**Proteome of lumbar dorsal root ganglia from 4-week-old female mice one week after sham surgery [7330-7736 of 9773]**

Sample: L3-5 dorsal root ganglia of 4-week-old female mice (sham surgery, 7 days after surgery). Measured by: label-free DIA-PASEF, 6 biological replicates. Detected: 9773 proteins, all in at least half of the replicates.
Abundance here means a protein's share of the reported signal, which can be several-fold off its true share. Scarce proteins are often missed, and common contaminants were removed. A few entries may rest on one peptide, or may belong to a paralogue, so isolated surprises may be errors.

rank	symbol	description	amount (ppm)
7330	Slc6a20b	Sodium- and chloride-dependent transporter XTRP3B	10
7331	Mphosph8	M-phase phosphoprotein 8	10
7332	Fam168a	Protein FAM168A	10
7333	Zrsr1		10
7334	Faxc	Failed axon connections homolog	10
7335	Ppp1r14c	Protein phosphatase 1 regulatory subunit 14C	10
7336	A1bg	Alpha-1B-glycoprotein	10
7337	Dap	Death-associated protein 1	10
7338	Nptxr	Neuronal pentraxin receptor	10
7339	Rhoj	Rho-related GTP-binding protein RhoJ	10
7340	Mybpc3	Myosin-binding protein C, cardiac-type	10
7341	Epx	Eosinophil peroxidase	10
7342	Ttll5	Tubulin polyglutamylase TTLL5	10
7343	Adgra2	Adhesion G protein-coupled receptor A2	10
7344	Dennd2b	DENN domain-containing protein 2B	10
7345	Map3k11	Mitogen-activated protein kinase kinase kinase 11	10
7346	A4galt	Lactosylceramide 4-alpha-galactosyltransferase	10
7347	Ifi205a	Interferon-activable protein 205-A	10
7348	Tyw3	tRNA wybutosine-synthesizing protein 3 homolog	10
7349	Reln	Reelin	10
7350	B4galnt4	N-acetyl-beta-glucosaminyl-glycoprotein 4-beta-N-acetylgalactosaminyltransferase 1	10
7351	Gabrb1/Gabrb3	Gamma-aminobutyric acid receptor subunit beta-1	10
7352	Clock	Circadian locomoter output cycles protein kaput	10
7353	Xiap	E3 ubiquitin-protein ligase XIAP	10
7354	Eef1akmt2	EEF1A lysine methyltransferase 2	10
7355	Loxl1	Lysyl oxidase homolog 1	10
7356	Scaf1	Splicing factor, arginine/serine-rich 19	10
7357	Fam76b	Protein FAM76B	10
7358	Oard1	ADP-ribose glycohydrolase OARD1	10
7359	Rcor1	REST corepressor 1	10
7360	Usp11	Ubiquitin carboxyl-terminal hydrolase 11	10
7361	Slc30a5	Proton-coupled zinc antiporter SLC30A5	10
7362	Glcci1	Glucocorticoid-induced transcript 1 protein	10
7363	Xrcc4	DNA repair protein XRCC4	10
7364	Nek6	Serine/threonine-protein kinase Nek6	10
7365	Tusc2	Tumor suppressor candidate 2	10
7366	Gng11	Guanine nucleotide-binding protein G(I)/G(S)/G(O) subunit gamma-11	10
7367	Cdc26	Anaphase-promoting complex subunit CDC26	10
7368	Apbb1ip	Amyloid beta A4 precursor protein-binding family B member 1-interacting protein	10
7369	Gucy1a1	Guanylate cyclase soluble subunit alpha-1	10
7370	Parp6	Protein mono-ADP-ribosyltransferase PARP6	10
7371	Apaf1	Apoptotic protease-activating factor 1	10
7372	Rxfp1	Relaxin receptor 1	10
7373	Atn1	Atrophin-1	10
7374	Rgl1	Ral guanine nucleotide dissociation stimulator-like 1	10
7375	Rrp1b	Ribosomal RNA processing protein 1 homolog B	10
7376	F10	Coagulation factor X	10
7377	C1galt1c1	C1GALT1-specific chaperone 1	10
7378	Alg8	Dolichyl pyrophosphate Glc1Man9GlcNAc2 alpha-1,3-glucosyltransferase	10
7379	Dnajc19	Mitochondrial import inner membrane translocase subunit TIM14	10
7380	Satb1	DNA-binding protein SATB1	10
7381	Fcgr2	Low affinity immunoglobulin gamma Fc region receptor II	10
7382	Hcfc2	Host cell factor 2	10
7383	Ift27	Intraflagellar transport protein 27 homolog	10
7384	Elane	Neutrophil elastase	10
7385	Wdr35	WD repeat-containing protein 35	10
7386	Pcsk5	Proprotein convertase subtilisin/kexin type 5	10
7387	Fam241a	Uncharacterized protein FAM241A	10
7388	Pi16	Peptidase inhibitor 16	10
7389	Adam15	Disintegrin and metalloproteinase domain-containing protein 15	10
7390	Rab29	Ras-related protein Rab-7L1	10
7391	Pold2	DNA polymerase delta subunit 2	10
7392	Sema5a	Semaphorin-5A	10
7393	Sh3bgr	SH3 domain-binding glutamic acid-rich protein	10
7394	Sult1e1	Sulfotransferase 1E1	10
7395	Pik3ap1	Phosphoinositide 3-kinase adapter protein 1	10
7396	Cblb	E3 ubiquitin-protein ligase CBL-B	10
7397	Carmil2	Capping protein, Arp2/3 and myosin-I linker protein 2	10
7398	Trmt44	Probable tRNA (uracil-O(2)-)-methyltransferase	10
7399	Rcbtb2	RCC1 and BTB domain-containing protein 2	10
7400	Thbs2	Thrombospondin-2	10
7401	Lbp	Lipopolysaccharide-binding protein	10
7402	Med22	Mediator of RNA polymerase II transcription subunit 22	10
7403	Gatc	Glutamyl-tRNA(Gln) amidotransferase subunit C, mitochondrial	10
7404	Sema6d	Semaphorin-6D	10
7405	Setd1b	Histone-lysine N-methyltransferase SETD1B	10
7406	Atpaf2	ATP synthase mitochondrial F1 complex assembly factor 2	10
7407	Trmt61a	tRNA (adenine(58)-N(1))-methyltransferase catalytic subunit TRMT61A	10
7408	Glb1l2	Beta-galactosidase-1-like protein 2	10
7409	Mcm6	DNA replication licensing factor MCM6	10
7410	Fam193a	Protein FAM193A	10
7411	Ten1	CST complex subunit TEN1	10
7412	Chd7/Chd8/Chd9	Chromodomain-helicase-DNA-binding protein 7	10
7413	Ing4	Inhibitor of growth protein 4	10
7414	Mex3d	RNA-binding protein MEX3D	10
7415	Bag4	BAG family molecular chaperone regulator 4	10
7416	Clvs2	Clavesin-2	10
7417	Znrf2	E3 ubiquitin-protein ligase ZNRF2	10
7418	Negr1	Neuronal growth regulator 1	10
7419	Gemin6	Gem-associated protein 6	10
7420	Pde4a/Pde4d	3',5'-cyclic-AMP phosphodiesterase 4A	10
7421	Spout1	28S rRNA (uridine-N(3))-methyltransferase	10
7422	Cmss1	Protein CMSS1	10
7423	Txndc16	Thioredoxin domain-containing protein 16	10
7424	Bap18		10
7425	Nopchap1	NOP protein chaperone 1	10
7426	Ifit2	Interferon-induced protein with tetratricopeptide repeats 2	10
7427	Slc22a17	Solute carrier family 22 member 17	10
7428	Capn6	Calpain-6	10
7429	Creg1	Protein CREG1	10
7430	Hapln1	Hyaluronan and proteoglycan link protein 1	10
7431	Dmac2	Distal membrane-arm assembly complex protein 2	10
7432	Zeb1	Zinc finger E-box-binding homeobox 1	10
7433	Bace1	Beta-secretase 1	10
7434	Gnptab	N-acetylglucosamine-1-phosphotransferase subunits alpha/beta	10
7435	Abhd5	1-acylglycerol-3-phosphate O-acyltransferase ABHD5	10
7436	Ptcd2	Pentatricopeptide repeat-containing protein 2, mitochondrial	10
7437	Sema4d	Semaphorin-4D	10
7438	Astn2	Astrotactin-2	10
7439	Hs6st1	Heparan-sulfate 6-O-sulfotransferase 1	9.9
7440	Nudt15	Nucleotide triphosphate diphosphatase NUDT15	9.9
7441	Cd248	Endosialin	9.9
7442	Was	Actin nucleation-promoting factor WAS	9.9
7443	Cdh6	Cadherin-6	9.9
7444	Lage3	EKC/KEOPS complex subunit Lage3	9.9
7445	Lrrc20	Leucine-rich repeat-containing protein 20	9.9
7446	Hsf1	Heat shock factor protein 1	9.9
7447	Znf462	Zinc finger protein 462	9.9
7448	Ctnnbip1	Beta-catenin-interacting protein 1	9.9
7449	Prxl2c	Peroxiredoxin-like 2C	9.9
7450	Ncor1	Nuclear receptor corepressor 1	9.9
7451	Drosha	Ribonuclease 3	9.9
7452	Ift74	Intraflagellar transport protein 74 homolog	9.9
7453	Mgat4b	Alpha-1,3-mannosyl-glycoprotein 4-beta-N-acetylglucosaminyltransferase B	9.9
7454	Igsf11	Immunoglobulin superfamily member 11	9.9
7455	Adat1	tRNA-specific adenosine deaminase 1	9.9
7456	Gab2	GRB2-associated-binding protein 2	9.9
7457	Taf5	Transcription initiation factor TFIID subunit 5	9.9
7458	Gtf2a1	Transcription initiation factor IIA subunit 1	9.9
7459	Aldh1a3	Retinaldehyde dehydrogenase 3	9.9
7460	Dhx34	Probable ATP-dependent RNA helicase DHX34	9.9
7461	Slc8a2	Sodium/calcium exchanger 2	9.9
7462	Stxbp4	Syntaxin-binding protein 4	9.8
7463	Fbxo4	F-box only protein 4	9.8
7464	Doc2a/Rph3a	Double C2-like domain-containing protein alpha	9.8
7465	Fem1aa	Protein fem-1 homolog A-A	9.8
7466	Yipf1	Protein YIPF1	9.8
7467	Adcyap1	Pituitary adenylate cyclase-activating polypeptide	9.8
7468	Dnajc15	DnaJ homolog subfamily C member 15	9.8
7469	Nt5dc1	5'-nucleotidase domain-containing protein 1	9.8
7470	Slc38a1	Sodium-coupled neutral amino acid symporter 1	9.8
7471	L3hypdh	Trans-L-3-hydroxyproline dehydratase	9.8
7472	Rgp1	RAB6A-GEF complex partner protein 2	9.8
7473	Dlgap1	Disks large-associated protein 1	9.8
7474	Kctd6	BTB/POZ domain-containing protein KCTD6	9.8
7475	Irf9	Interferon regulatory factor 9	9.8
7476	B9d1	B9 domain-containing protein 1	9.8
7477	Pxmp2	Peroxisomal membrane protein 2	9.8
7478	Prox2	Prospero homeobox protein 2	9.8
7479	Aig1	Androgen-induced gene 1 protein	9.8
7480	Foxk2	Forkhead box protein K2	9.8
7481	Kifc3	Kinesin-like protein KIFC3	9.8
7482	Tmem14c	Transmembrane protein 14C	9.8
7483	Znf277	Zinc finger protein 277	9.8
7484	Ralgapa2	Ral GTPase-activating protein subunit alpha-2	9.8
7485	Chst15	Carbohydrate sulfotransferase 15	9.8
7486	Fmn2	Formin-2	9.8
7487	Arg2	Arginase-2, mitochondrial	9.8
7488	Nop9	Nucleolar protein 9	9.8
7489	Prkrip1	PRKR-interacting protein 1	9.8
7490	Cln3	Battenin	9.8
7491	Hmga2	High mobility group protein HMGI-C	9.7
7492	Fndc10	Fibronectin type III domain-containing protein 10	9.7
7493	Mcm4	DNA replication licensing factor MCM4	9.7
7494	Sned1	Sushi, nidogen and EGF-like domain-containing protein 1	9.7
7495	Dph7	Diphthine methyltransferase	9.7
7496	Wdr20	WD repeat-containing protein 20	9.7
7497	Pkig	cAMP-dependent protein kinase inhibitor gamma	9.7
7498	Amigo3	Amphoterin-induced protein 3	9.7
7499	Lyz1	Lysozyme C-1	9.7
7500	Mpzl2	Myelin protein zero-like protein 2	9.7
7501	Phykpl	5-phosphohydroxy-L-lysine phospho-lyase	9.7
7502	Fcf1	rRNA-processing protein FCF1 homolog	9.7
7503	Hcn4	Potassium/sodium hyperpolarization-activated cyclic nucleotide-gated channel 4	9.7
7504	Cacul1	CDK2-associated and cullin domain-containing protein 1	9.7
7505	Mgme1	Mitochondrial genome maintenance exonuclease 1	9.7
7506	Irak1	Interleukin-1 receptor-associated kinase 1	9.7
7507	Mpv17l2	Mpv17-like protein 2	9.7
7508	Syf2	Pre-mRNA-splicing factor SYF2	9.7
7509	Mup2	Major urinary protein 2	9.7
7510	Gps2	G protein pathway suppressor 2	9.7
7511	Gtdc1	tRNA-queuosine alpha-mannosyltransferase	9.7
7512	Txlng	Gamma-taxilin	9.7
7513	Mfsd3	Major facilitator superfamily domain-containing protein 3	9.7
7514	Bod1/Bod1l	Biorientation of chromosomes in cell division protein 1	9.7
7515	Tmprss15	Enteropeptidase	9.7
7516	Smc6	Structural maintenance of chromosomes protein 6	9.7
7517	Tdp2	Tyrosyl-DNA phosphodiesterase 2	9.6
7518	Alg13	UDP-N-acetylglucosamine transferase subunit ALG13	9.6
7519	Tysnd1	Peroxisomal leader peptide-processing protease	9.6
7520	Gucy2c/Gucy2e/Gucy2f/…	Guanylyl cyclase C	9.6
7521	Arhgap6	Rho GTPase-activating protein 6	9.6
7522	Tspyl1	Testis-specific Y-encoded-like protein 1	9.6
7523	Comp	Cartilage oligomeric matrix protein	9.6
7524	B3galnt1	UDP-GalNAc:beta-1,3-N-acetylgalactosaminyltransferase 1	9.6
7525	Actr8	Actin-related protein 8	9.6
7526	Cyb5r2	NADH-cytochrome b5 reductase 2	9.6
7527	Bloc1s1	Biogenesis of lysosome-related organelles complex 1 subunit 1	9.6
7528	Lhfpl6	LHFPL tetraspan subfamily member 6 protein	9.6
7529	Uqcc5	Ubiquinol-cytochrome c reductase complex assembly factor 5	9.6
7530	Ccnk	Cyclin-K	9.6
7531	Plekha3	Pleckstrin homology domain-containing family A member 3	9.6
7532	Slc38a7	Sodium-coupled neutral amino acid transporter 7	9.6
7533	Irf2	Interferon regulatory factor 2	9.6
7534	Tmem258	Dolichyl-diphosphooligosaccharide--protein glycosyltransferase subunit TMEM258	9.6
7535	Odf2	Outer dense fiber protein 2	9.6
7536	Rasl12	Ras-like protein family member 12	9.6
7537	Fbxo9	F-box only protein 9	9.5
7538	Traf7	E3 ubiquitin-protein ligase TRAF7	9.5
7539	Rcan2	Calcipressin-2	9.5
7540	Flrt2	Leucine-rich repeat transmembrane protein FLRT2	9.5
7541	Isg20l2	Interferon-stimulated 20 kDa exonuclease-like 2	9.5
7542	Ifi204	Interferon-activable protein 204	9.5
7543	Sema4c	Semaphorin-4C	9.5
7544	Tbc1d31	TBC1 domain family member 31	9.5
7545	Cdo1	Cysteine dioxygenase type 1	9.5
7546	Ints2	Integrator complex subunit 2	9.5
7547	Rnf10	E3 ubiquitin-protein ligase RNF10	9.5
7548	Kdr	Vascular endothelial growth factor receptor 2	9.5
7549	Rragd	Ras-related GTP-binding protein D	9.5
7550	Angpt2	Angiopoietin-2	9.5
7551	Nop14	Nucleolar protein 14	9.5
7552	Fbxo44	F-box only protein 44	9.5
7553	Ppp1r3f	Protein phosphatase 1 regulatory subunit 3F	9.5
7554	Clmn	Calmin	9.5
7555	Faim2	Protein lifeguard 2	9.5
7556	Mrpl35	Large ribosomal subunit protein bL35m	9.5
7557	Mrm3	rRNA methyltransferase 3, mitochondrial	9.5
7558	Slc7a6	Y+L amino acid transporter 2	9.5
7559	Rasgrp1	RAS guanyl-releasing protein 1	9.5
7560	Rcan3	Calcipressin-3	9.5
7561	Cd48	CD48 antigen	9.5
7562	Osmr	Oncostatin-M-specific receptor subunit beta	9.4
7563	Ripk2	Receptor-interacting serine/threonine-protein kinase 2	9.4
7564	Msrb3	Methionine-R-sulfoxide reductase B3, mitochondrial	9.4
7565	Myo1g	Unconventional myosin-Ig	9.4
7566	Pm20d1	N-fatty-acyl-amino acid synthase/hydrolase PM20D1	9.4
7567	Ly6e	Lymphocyte antigen 6E	9.4
7568	Camkmt	Calmodulin-lysine N-methyltransferase	9.4
7569	Tbc1d7	TBC1 domain family member 7	9.4
7570	Arhgap10	Rho GTPase-activating protein 10	9.4
7571	Aven	Cell death regulator Aven	9.4
7572	Slc25a45	Solute carrier family 25 member 45	9.4
7573	Taf11	Transcription initiation factor TFIID subunit 11	9.4
7574	Crls1	Cardiolipin synthase (CMP-forming)	9.4
7575	Cyp27a1	Sterol 26-hydroxylase, mitochondrial	9.4
7576	Crcp	DNA-directed RNA polymerase III subunit RPC9	9.4
7577	Amigo2	Amphoterin-induced protein 2	9.4
7578	Cenpa	Histone H3-like centromeric protein A	9.4
7579	Echdc3	Enoyl-CoA hydratase domain-containing protein 3, mitochondrial	9.4
7580	Atp11b	Phospholipid-transporting ATPase IF	9.4
7581	Ube2w	Ubiquitin-conjugating enzyme E2 W	9.4
7582	Ca8	Carbonic anhydrase-related protein	9.4
7583	Abca17/Abca3	ATP-binding cassette sub-family A member 17	9.3
7584	F9	Coagulation factor IX	9.3
7585	Med6	Mediator of RNA polymerase II transcription subunit 6	9.3
7586	Tmcc1	Transmembrane and coiled-coil domains protein 1	9.3
7587	Bmpr1a	Bone morphogenetic protein receptor type-1A	9.3
7588	Mcm7	DNA replication licensing factor MCM7	9.3
7589	Clp1	Polyribonucleotide 5'-hydroxyl-kinase Clp1	9.3
7590	Adcy2	Adenylate cyclase type 2	9.3
7591	Brd9	Bromodomain-containing protein 9	9.3
7592	Wipf1	WAS/WASL-interacting protein family member 1	9.3
7593	Ccnl1	Cyclin-L1	9.3
7594	Tti2	TELO2-interacting protein 2	9.3
7595	Unc13a/Unc13b/Unc13c	Protein unc-13 homolog A	9.3
7596	Rab43	Ras-related protein Rab-43	9.3
7597	Tlk1	Serine/threonine-protein kinase tousled-like 1	9.3
7598	Bcl7b	B-cell CLL/lymphoma 7 protein family member B	9.3
7599	Trim35	E3 ubiquitin-protein ligase TRIM35	9.3
7600	Zfx	Zinc finger X-chromosomal protein	9.3
7601	Mier1	Mesoderm induction early response protein 1	9.3
7602	Chd5	Chromodomain-helicase-DNA-binding protein 5	9.3
7603	Gpr158	Metabotropic glycine receptor	9.3
7604	Otud3	OTU domain-containing protein 3	9.3
7605	Pkhd1l1	Fibrocystin-L	9.3
7606	Homer1	Homer protein homolog 1	9.3
7607	Obi1	ORC ubiquitin ligase 1	9.2
7608	Anks1b	Ankyrin repeat and sterile alpha motif domain-containing protein 1B	9.2
7609	Mterf4	Transcription termination factor 4, mitochondrial	9.2
7610	Akr1c18/Akr1c21	Aldo-keto reductase family 1 member C18	9.2
7611	Camta1	Calmodulin-binding transcription activator 1	9.2
7612	Gtpbp3	5-taurinomethyluridine-[tRNA] synthase subunit GTPB3, mitochondrial	9.2
7613	Cop1	E3 ubiquitin-protein ligase COP1	9.2
7614	Dvl1	Segment polarity protein dishevelled homolog DVL-1	9.2
7615	Fnip1	Folliculin-interacting protein 1	9.2
7616	Arl15	ADP-ribosylation factor-like protein 15	9.2
7617	Znf771	Zinc finger protein 771	9.2
7618	Polr2l	DNA-directed RNA polymerases I, II, and III subunit RPABC5	9.2
7619	Arhgap42	Rho GTPase-activating protein 42	9.2
7620	Slc43a1	Large neutral amino acids transporter small subunit 3	9.2
7621	Dpys	Dihydropyrimidinase	9.2
7622	Nsd2	Histone-lysine N-methyltransferase NSD2	9.2
7623	Mitd1	MIT domain-containing protein 1	9.2
7624	Nlrp4a	NACHT, LRR and PYD domains-containing protein 4A	9.2
7625	Cdadc1	Cytidine and dCMP deaminase domain-containing protein 1	9.2
7626	Fbxo41	F-box only protein 41	9.2
7627	Cry1/Cry2	Cryptochrome-1	9.2
7628	Hcn3	Potassium/sodium hyperpolarization-activated cyclic nucleotide-gated channel 3	9.2
7629	Fkbp14	Peptidyl-prolyl cis-trans isomerase FKBP14	9.1
7630	Trim26	Tripartite motif-containing protein 26	9.1
7631	Smpdl3b	Acid sphingomyelinase-like phosphodiesterase 3b	9.1
7632	Rassf8	Ras association domain-containing protein 8	9.1
7633	Dvl2	Segment polarity protein dishevelled homolog DVL-2	9.1
7634	Lrrtm4	Leucine-rich repeat transmembrane neuronal protein 4	9.1
7635	Zcchc18	Zinc finger CCHC domain-containing protein 18	9.1
7636	Kdm5a	Lysine-specific demethylase 5A	9.1
7637	Tnc	Tenascin	9.1
7638	Pknox2	Homeobox protein PKNOX2	9.1
7639	Dner	Delta and Notch-like epidermal growth factor-related receptor	9.1
7640	Mrgprd	Mas-related G-protein coupled receptor member D	9.1
7641	Tmem186	Transmembrane protein 186	9.1
7642	Pdlim3	PDZ and LIM domain protein 3	9.1
7643	Galnt10	Polypeptide N-acetylgalactosaminyltransferase 10	9.1
7644	Runx2	Runt-related transcription factor 2	9.1
7645	Gmfg	Glia maturation factor gamma	9.1
7646	Pde7b	3',5'-cyclic-AMP phosphodiesterase 7B	9.1
7647	Sgf29	SAGA-associated factor 29	9.1
7648	Arsg	Arylsulfatase G	9.1
7649	Impa2	Inositol monophosphatase 2	9.1
7650	Crtac1	Cartilage acidic protein 1	9.1
7651	Calhm2	Calcium homeostasis modulator protein 2	9.1
7652	Zdhhc16	Palmitoyltransferase ZDHHC16	9
7653	Ptprn2	Receptor-type tyrosine-protein phosphatase N2	9
7654	Asb3	Ankyrin repeat and SOCS box protein 3	9
7655	Daxx	Death domain-associated protein 6	9
7656	Znf521	Zinc finger protein 521	9
7657	Setd2	Histone-lysine N-methyltransferase SETD2	9
7658	Oas1a	2'-5'-oligoadenylate synthase 1A	9
7659	Cnep1r1	Nuclear envelope phosphatase-regulatory subunit 1	9
7660	Tmtc2	Protein O-mannosyl-transferase TMTC2	9
7661	Lyrm1	LYR motif-containing protein 1	9
7662	Klhdc4	Kelch domain-containing protein 4	9
7663	Josd1	Josephin-1	9
7664	Iftap	Intraflagellar transport-associated protein	9
7665	Ear1/Ear2	Eosinophil cationic protein 1	9
7666	Cluap1	Clusterin-associated protein 1	9
7667	Csgalnact1	Chondroitin sulfate N-acetylgalactosaminyltransferase 1	9
7668	Ednra	Endothelin-1 receptor	9
7669	Jak3	Tyrosine-protein kinase JAK3	9
7670	Clec1a	C-type lectin domain family 1 member A	9
7671	Ddx10	Probable ATP-dependent RNA helicase DDX10	9
7672	N4bp1	NEDD4-binding protein 1	9
7673	Eng	Endoglin	9
7674	Lrrc8b	Volume-regulated anion channel subunit LRRC8B	9
7675	Znf260	Zinc finger protein 260	8.9
7676	Ccdc12	Coiled-coil domain-containing protein 12	8.9
7677	Znrf3	E3 ubiquitin-protein ligase ZNRF3	8.9
7678	Kptn	KICSTOR complex protein kaptin	8.9
7679	Zkscan1	Zinc finger protein with KRAB and SCAN domains 1	8.9
7680	P3h3	Prolyl 3-hydroxylase 3	8.9
7681	Dusp14	Dual specificity protein phosphatase 14	8.9
7682	Fam210b	Protein FAM210B, mitochondrial	8.9
7683	Usp40	Ubiquitin carboxyl-terminal hydrolase 40	8.9
7684	Prr15	Proline-rich protein 15	8.9
7685	Dnase2	Deoxyribonuclease-2-alpha	8.9
7686	Pcsk1	Neuroendocrine convertase 1	8.9
7687	Clec16a	Protein CLEC16A	8.9
7688	Kdm3a/Kdm3b	Lysine-specific demethylase 3A	8.9
7689	Ulk2	Serine/threonine-protein kinase ULK2	8.9
7690	C1ra	Complement C1r-A subcomponent	8.9
7691	Fam83h	Protein FAM83H	8.9
7692	B3GNT2	N-acetyllactosaminide beta-1,3-N-acetylglucosaminyltransferase 2	8.9
7693	Arid2	AT-rich interactive domain-containing protein 2	8.9
7694	Ptpn3	Tyrosine-protein phosphatase non-receptor type 3	8.9
7695	Notch1/Notch3	Neurogenic locus notch homolog protein 1	8.9
7696	Tubg2	Tubulin gamma-2 chain	8.9
7697	Tubal3	Tubulin alpha chain-like 3	8.9
7698	Cbx8	Chromobox protein homolog 8	8.9
7699	Tspan2	Tetraspanin-2	8.8
7700	Kif15	Kinesin-like protein KIF15	8.8
7701	Taf5l	TAF5-like RNA polymerase II p300/CBP-associated factor-associated factor 65 kDa subunit 5L	8.8
7702	Tepsin	AP-4 complex accessory subunit Tepsin	8.8
7703	Atpsckmt	ATP synthase subunit C lysine N-methyltransferase	8.8
7704	Wtip	Wilms tumor protein 1-interacting protein	8.8
7705	Emilin2	EMILIN-2	8.8
7706	Pigq	Phosphatidylinositol N-acetylglucosaminyltransferase subunit Q	8.8
7707	Gpr37	Prosaposin receptor GPR37	8.8
7708	Micall1	MICAL-like protein 1	8.8
7709	Atat1	Alpha-tubulin N-acetyltransferase 1	8.8
7710	Spp1	Osteopontin	8.8
7711	Wnk2	Serine/threonine-protein kinase WNK2	8.8
7712	Clasrp	CLK4-associating serine/arginine rich protein	8.8
7713	Asphd1	Aspartate beta-hydroxylase domain-containing protein 1	8.8
7714	Poll	DNA polymerase lambda	8.8
7715	Gon7	EKC/KEOPS complex subunit GON7	8.8
7716	Pkd1	Polycystin-1	8.8
7717	Plekhm3	Pleckstrin homology domain-containing family M member 3	8.8
7718	Ces1d	Carboxylesterase 1D	8.8
7719	Slc22a3	Solute carrier family 22 member 3	8.8
7720	Fchsd1	F-BAR and double SH3 domains protein 1	8.8
7721	Gpatch11	G patch domain-containing protein 11	8.8
7722	Pou3f2	POU domain, class 3, transcription factor 2	8.8
7723	Rtn2	Reticulon-2	8.8
7724	Sdc1	Syndecan-1	8.8
7725	Hmx2	Homeobox protein HMX2	8.8
7726	Flcn	Folliculin	8.8
7727	Tada3	Transcriptional adapter 3	8.8
7728	Zmat4	Zinc finger matrin-type protein 4	8.8
7729	Camk1g	Calcium/calmodulin-dependent protein kinase type 1G	8.8
7730	Ube2l6	Ubiquitin/ISG15-conjugating enzyme E2 L6	8.8
7731	Nbr1	Next to BRCA1 gene 1 protein	8.7
7732	Ostm1	Osteopetrosis-associated transmembrane protein 1	8.7
7733	Taf10	Transcription initiation factor TFIID subunit 10	8.7
7734	Plek	Pleckstrin	8.7
7735	Ttyh2	Protein tweety homolog 2	8.7
7736	Ahi1	Jouberin	8.7